Proteins captured on tagged tumour EV RNA in human Jurkat T cells after 1 h of co-incubation

Extracellular vesicles (EVs) carry RNA from one cell to another. Here EVs from RBE cells, a human intrahepatic cholangiocarcinoma line carrying an IDH1 mutation, had their RNA tagged and were added to Jurkat cells, a human T-cell leukaemia line. After 1 h the cells were crosslinked and the tagged EV RNA was pulled down with its bound proteins. The comparison is against a control labelling, so enriched proteins are candidates for binding EV-derived RNA inside the recipient T cell.

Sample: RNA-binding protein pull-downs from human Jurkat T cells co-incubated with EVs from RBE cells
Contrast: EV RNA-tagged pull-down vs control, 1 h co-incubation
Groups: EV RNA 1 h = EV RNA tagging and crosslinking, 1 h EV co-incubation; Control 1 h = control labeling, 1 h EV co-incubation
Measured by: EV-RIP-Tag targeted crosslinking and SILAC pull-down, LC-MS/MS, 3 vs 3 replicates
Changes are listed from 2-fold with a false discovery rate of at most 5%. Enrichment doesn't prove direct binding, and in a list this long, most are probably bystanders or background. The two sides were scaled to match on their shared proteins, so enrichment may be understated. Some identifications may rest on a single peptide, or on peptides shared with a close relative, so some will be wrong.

Of 2295 proteins tested, 143 were enriched.

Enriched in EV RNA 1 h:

| Gene | Accession | Protein | Fold | q |
| --- | --- | --- | --- | --- |
| WDR62 | O43379 | WD repeat-containing protein 62 | 15x | 0.02 |
| DNTT | P04053 | DNA nucleotidylexotransferase | 8.8x | 0.003 |
| WAPL | Q7Z5K2 | Wings apart-like protein homolog | 6.5x | 0.006 |
| PUF60 | Q9UHX1 | Poly(U)-binding-splicing factor PUF60 | 6.3x | 0.003 |
| INPP4A | Q96PE3 | Inositol polyphosphate-4-phosphatase type I A | 6.2x | 0.004 |
| PSMD5 | Q16401 | 26S proteasome non-ATPase regulatory subunit 5 | 5.9x | 0.02 |
| PHIP | Q8WWQ0 | PH-interacting protein | 5.9x | 0.005 |
| ATAD3B | Q5T9A4 | ATPase family AAA domain-containing protein 3B | 5.7x | 0.003 |
| MRPS18B | Q9Y676 | Small ribosomal subunit protein mS40 | 5.6x | 0.01 |
| PARP12 | Q9H0J9 | Protein mono-ADP-ribosyltransferase PARP12 | 5.5x | 0.007 |
| ZNF638 | Q14966 | Zinc finger protein 638 | 5x | 0.0005 |
| EEF1AKMT4 | P0DPD7 | EEF1A lysine methyltransferase 4 | 5x | 0.005 |
| ABT1 | Q9ULW3 | Activator of basal transcription 1 | 4.9x | 0.005 |
| RBM33 | Q96EV2 | RNA-binding protein 33 | 4.8x | 0.007 |
| DNTTIP2 | Q5QJE6 | Deoxynucleotidyltransferase terminal-interacting protein 2 | 4.5x | 0.02 |
| AKT1 | P31749 | RAC-alpha serine/threonine-protein kinase | 4.5x | 0.004 |
| SMARCAD1 | Q9H4L7 | SWI/SNF-related matrix-associated actin-dependent regulator of chromatin subfamily A containing DEAD/H box 1 | 4.4x | 0.01 |
| LARP4B | Q92615 | La-related protein 4B | 4.3x | 0.03 |
| IDH1 | O75874 | Isocitrate dehydrogenase [NADP] cytoplasmic | 4.3x | 0.008 |
| IQGAP2 | Q13576 | Ras GTPase-activating-like protein IQGAP2 | 4.3x | 0.005 |
| RBM15B | Q8NDT2 | Putative RNA-binding protein 15B | 4.2x | 0.003 |
| NFS1 | Q9Y697 | Cysteine desulfurase | 4.1x | 0.009 |
| KIF22 | Q14807 | Kinesin-like protein KIF22 | 4.1x | 0.0005 |
| MRPS16 | Q9Y3D3 | Small ribosomal subunit protein bS16m | 3.9x | 0.007 |
| ARHGAP19 | Q14CB8 | Rho GTPase-activating protein 19 | 3.9x | 0.006 |
| PPP4R1 | Q8TF05 | Serine/threonine-protein phosphatase 4 regulatory subunit 1 | 3.8x | 0.004 |
| AKAP8 | O43823 | A-kinase anchor protein 8 | 3.8x | 0.004 |
| OARD1 | Q9Y530 | ADP-ribose glycohydrolase OARD1 | 3.7x | 0.03 |
| ERCC2 | P18074 | General transcription and DNA repair factor IIH helicase subunit XPD | 3.7x | 0.008 |
| INTS11 | Q5TA45 | Integrator complex subunit 11 | 3.6x | 0.004 |
| AKAP17A | Q02040 | A-kinase anchor protein 17A | 3.4x | 0.01 |
| MYH10 | P35580 | Myosin-10 | 3.4x | 0.005 |
| SIVA1 | O15304 | Apoptosis regulatory protein Siva | 3.4x | 0.006 |
| ZFR | Q96KR1 | Zinc finger RNA-binding protein | 3.4x | 0.02 |
| THAP11 | Q96EK4 | THAP domain-containing protein 11 | 3.4x | 0.02 |
| XPA | P23025 | DNA repair protein complementing XP-A cells | 3.3x | 0.008 |
| UBASH3B | Q8TF42 | Ubiquitin-associated and SH3 domain-containing protein B | 3.3x | 0.007 |
| DNTTIP1 | Q9H147 | Deoxynucleotidyltransferase terminal-interacting protein 1 | 3.3x | 0.03 |
| ASMTL | O95671 | Probable bifunctional dTTP/UTP pyrophosphatase/methyltransferase protein | 3.3x | 0.005 |
| PIKFYVE | Q9Y2I7 | 1-phosphatidylinositol 3-phosphate 5-kinase | 3.3x | 0.003 |
| SQSTM1 | Q13501 | Sequestosome-1 | 3.2x | 0.007 |
| GSK3A | P49840 | Glycogen synthase kinase-3 alpha | 3.1x | 0.03 |
| MRPS22 | P82650 | Small ribosomal subunit protein mS22 | 3.1x | 0.009 |
| NUP214 | P35658 | Nuclear pore complex protein Nup214 | 3.1x | 0.03 |
| CHD8 | Q9HCK8 | Chromodomain-helicase-DNA-binding protein 8 | 3.1x | 0.02 |
| ALDH4A1 | P30038 | Delta-1-pyrroline-5-carboxylate dehydrogenase, mitochondrial | 3.1x | 0.03 |
| NFATC2 | Q13469 | Nuclear factor of activated T-cells, cytoplasmic 2 | 3.1x | 0.007 |
| SPTLC1 | O15269 | Serine palmitoyltransferase 1 | 3.1x | 0.006 |
| REPIN1 | Q9BWE0 | DNA-binding protein REPIN1 | 3.1x | 0.01 |
| ASS1 | P00966 | Argininosuccinate synthase | 3x | 0.003 |
| PSMD6 | Q15008 | 26S proteasome non-ATPase regulatory subunit 6 | 3x | 0.03 |
| TTC27 | Q6P3X3 | Tetratricopeptide repeat protein 27 | 3x | 0.04 |
| BRD1 | O95696 | Bromodomain-containing protein 1 | 3x | 0.03 |
| KIF20A | O95235 | Kinesin-like protein KIF20A | 2.9x | 0.03 |
| PSMF1 | Q92530 | Proteasome inhibitor PI31 subunit | 2.9x | 0.003 |
| AIMP1 | Q12904 | Aminoacyl tRNA synthase complex-interacting multifunctional protein 1 | 2.9x | 0.01 |
| PSMB1 | P20618 | Proteasome subunit beta type-1 | 2.9x | 0.005 |
| HSPA4 | P34932 | Heat shock 70 kDa protein 4 | 2.9x | 0.05 |
| RBM27 | Q9P2N5 | RNA-binding protein 27 | 2.8x | 0.03 |
| DCP1A | Q9NPI6 | mRNA-decapping enzyme 1A | 2.7x | 0.004 |
| FAF2 | Q96CS3 | FAS-associated factor 2 | 2.7x | 0.002 |
| AFG2B | Q9BVQ7 | ATPase family gene 2 protein homolog B | 2.7x | 0.01 |
| USP15 | Q9Y4E8 | Ubiquitin carboxyl-terminal hydrolase 15 | 2.7x | 0.03 |
| RPS19BP1 | Q86WX3 | Active regulator of SIRT1 | 2.6x | 0.007 |
| CBX4 | O00257 | E3 SUMO-protein ligase CBX4 | 2.6x | 0.04 |
| TTF2 | Q9UNY4 | Transcription termination factor 2 | 2.6x | 0.03 |
| EIF2D | P41214 | Eukaryotic translation initiation factor 2D | 2.6x | 0.02 |
| MIF | P14174 | Macrophage migration inhibitory factor | 2.6x | 0.005 |
| RIOK1 | Q9BRS2 | Serine/threonine-protein kinase RIO1 | 2.6x | 0.01 |
| COPG2 | Q9UBF2 | Coatomer subunit gamma-2 | 2.5x | 0.02 |
| CIAO1 | O76071 | Probable cytosolic iron-sulfur protein assembly protein CIAO1 | 2.5x | 0.007 |
| EIPR1 | Q53HC9 | EARP and GARP complex-interacting protein 1 | 2.5x | 0.004 |
| LARP4 | Q71RC2 | La-related protein 4 | 2.5x | 0.002 |
| FHIP2A | Q5W0V3 | FHF complex subunit HOOK interacting protein 2A | 2.5x | 0.03 |
| DYRK1A | Q13627 | Dual specificity tyrosine-phosphorylation-regulated kinase 1A | 2.5x | 0.05 |
| CASP8 | Q14790 | Caspase-8 | 2.5x | 0.009 |
| NTHL1 | P78549 | Endonuclease III-like protein 1 | 2.5x | 0.006 |
| NSUN6 | Q8TEA1 | tRNA (cytosine(72)-C(5))-methyltransferase NSUN6 | 2.5x | 0.007 |
| SMARCD2 | Q92925 | SWI/SNF-related matrix-associated actin-dependent regulator of chromatin subfamily D member 2 | 2.4x | 0.007 |
| NELFA | Q9H3P2 | Negative elongation factor A | 2.4x | 0.03 |
| MAP2K3 | P46734 | Dual specificity mitogen-activated protein kinase kinase 3 | 2.4x | 0.02 |
| STK10 | O94804 | Serine/threonine-protein kinase 10 | 2.4x | 0.01 |
| SHCBP1 | Q8NEM2 | SHC SH2 domain-binding protein 1 | 2.4x | 0.009 |
| ARL3 | P36405 | ADP-ribosylation factor-like protein 3 | 2.4x | 0.03 |
| GDAP2 | Q9NXN4 | Ganglioside-induced differentiation-associated protein 2 | 2.4x | 0.02 |
| SPAG5 | Q96R06 | Sperm-associated antigen 5 | 2.4x | 0.008 |
| SH3GLB1 | Q9Y371 | Endophilin-B1 | 2.4x | 0.03 |
| PTPN6 | P29350 | Tyrosine-protein phosphatase non-receptor type 6 | 2.3x | 0.004 |
| CIP2A | Q8TCG1 | Protein CIP2A | 2.3x | 0.04 |
| EIF2AK2 | P19525 | Interferon-induced, double-stranded RNA-activated protein kinase | 2.3x | 0.02 |
| PRPF4 | O43172 | U4/U6 small nuclear ribonucleoprotein Prp4 | 2.3x | 0.004 |
| PDXDC1 | Q6P996 | Pyridoxal-dependent decarboxylase domain-containing protein 1 | 2.3x | 0.02 |
| PPP5C | P53041 | Serine/threonine-protein phosphatase 5 | 2.3x | 0.01 |
| NELFE | P18615 | Negative elongation factor E | 2.3x | 0.007 |
| SKP2 | Q13309 | S-phase kinase-associated protein 2 | 2.3x | 0.02 |
| RHOT2 | Q8IXI1 | Mitochondrial Rho GTPase 2 | 2.2x | 0.04 |
| EXOC4 | Q96A65 | Exocyst complex component 4 | 2.2x | 0.01 |
| HDAC2 | Q92769 | Histone deacetylase 2 | 2.2x | 0.004 |
| SEPTIN2 | Q15019 | Septin-2 | 2.2x | 0.05 |
| PSMD10 | O75832 | 26S proteasome non-ATPase regulatory subunit 10 | 2.2x | 0.01 |
| ZMYM3 | Q14202 | Zinc finger MYM-type protein 3 | 2.2x | 0.01 |
| ALDH6A1 | Q02252 | Methylmalonate-semialdehyde/malonate-semialdehyde dehydrogenase [acylating], mitochondrial | 2.2x | 0.03 |
| SP1 | P08047 | Transcription factor Sp1 | 2.2x | 0.05 |
| OBI1 | Q5W0B1 | ORC ubiquitin ligase 1 | 2.2x | 0.02 |
| FPGS | Q05932 | Folylpolyglutamate synthase, mitochondrial | 2.2x | 0.02 |
| DGKZ | Q13574 | Diacylglycerol kinase zeta | 2.2x | 0.02 |
| HSPBP1 | Q9NZL4 | Hsp70-binding protein 1 | 2.2x | 0.03 |
| SLFN5 | Q08AF3 | Schlafen family member 5 | 2.2x | 0.03 |
| PEX5 | P50542 | Peroxisomal targeting signal 1 receptor | 2.2x | 0.004 |
| ARHGEF6 | Q15052 | Rho guanine nucleotide exchange factor 6 | 2.2x | 0.006 |
| LSM4 | Q9Y4Z0 | U6 snRNA-associated Sm-like protein LSm4 | 2.2x | 0.02 |
| PRKD2 | Q9BZL6 | Serine/threonine-protein kinase D2 | 2.2x | 0.004 |
| MAGED2 | Q9UNF1 | Melanoma-associated antigen D2 | 2.1x | 0.01 |
| RTCA | O00442 | RNA 3'-terminal phosphate cyclase | 2.1x | 0.03 |
| VCPIP1 | Q96JH7 | Deubiquitinating protein VCPIP1 | 2.1x | 0.006 |
| ATG3 | Q9NT62 | Ubiquitin-like-conjugating enzyme ATG3 | 2.1x | 0.04 |
| ZMYM4 | Q5VZL5 | Zinc finger MYM-type protein 4 | 2.1x | 0.04 |
| PSPC1 | Q8WXF1 | Paraspeckle component 1 | 2.1x | 0.007 |
| BLM | P54132 | RecQ-like DNA helicase BLM | 2.1x | 0.007 |
| MRPS9 | P82933 | Small ribosomal subunit protein uS9m | 2.1x | 0.02 |
| ANAPC7 | Q9UJX3 | Anaphase-promoting complex subunit 7 | 2.1x | 0.006 |
| TRIM56 | Q9BRZ2 | E3 ubiquitin-protein ligase TRIM56 | 2x | 0.03 |
| ARFGAP3 | Q9NP61 | ADP-ribosylation factor GTPase-activating protein 3 | 2x | 0.04 |
| CKAP5 | Q14008 | Cytoskeleton-associated protein 5 | 2x | 0.009 |
| MICAL1 | Q8TDZ2 | [F-actin]-monooxygenase MICAL1 | 2x | 0.03 |
| HAUS5 | O94927 | HAUS augmin-like complex subunit 5 | 2x | 0.02 |
| CTDP1 | Q9Y5B0 | RNA polymerase II subunit A C-terminal domain phosphatase | 2x | 0.03 |
| EZH2 | Q15910 | Histone-lysine N-methyltransferase EZH2 | 2x | 0.03 |

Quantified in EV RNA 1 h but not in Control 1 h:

| Symbol | Protein id | Protein name | Replicates detected |
| --- | --- | --- | --- |
| USP36 | Q9P275 | Ubiquitin carboxyl-terminal hydrolase 36 | 3/3 |
| NISCH | Q9Y2I1 | Nischarin | 3/3 |
| HAUS3 | Q68CZ6 | HAUS augmin-like complex subunit 3 | 3/3 |
| FAM234A | Q9H0X4 | Protein FAM234A | 3/3 |
| KANSL1 | Q7Z3B3 | KAT8 regulatory NSL complex subunit 1 | 3/3 |
| TBC1D4 | O60343 | TBC1 domain family member 4 | 3/3 |
| PCIF1 | Q9H4Z3 | mRNA (2'-O-methyladenosine-N(6)-)-methyltransferase | 3/3 |
| PPP4R2 | Q9NY27 | Serine/threonine-protein phosphatase 4 regulatory subunit 2 | 3/3 |
| RPS18 | P62269 | Small ribosomal subunit protein uS13 | 3/3 |
| INPP5B | P32019 | Type II inositol 1,4,5-trisphosphate 5-phosphatase | 3/3 |
| TRAPPC11 | Q7Z392 | Trafficking protein particle complex subunit 11 | 3/3 |
| RPAIN | Q86UA6 | RPA-interacting protein | 3/3 |
| FCF1 | Q9Y324 | rRNA-processing protein FCF1 homolog | 3/3 |
| RBM42 | Q9BTD8 | RNA-binding protein 42 | 3/3 |
| OSBPL11 | Q9BXB4 | Oxysterol-binding protein-related protein 11 | 3/3 |

Several RNA-processing and splicing factors are enriched, including PUF60, RBM33, LARP4B, RBM15B and ZNF638. DNTT (terminal deoxynucleotidyl transferase) and its partner DNTTIP2 are also captured, consistent with the lymphoblastic origin of Jurkat cells. Capture after crosslinking does not prove direct binding, and many enriched proteins are not classic RNA-binding proteins.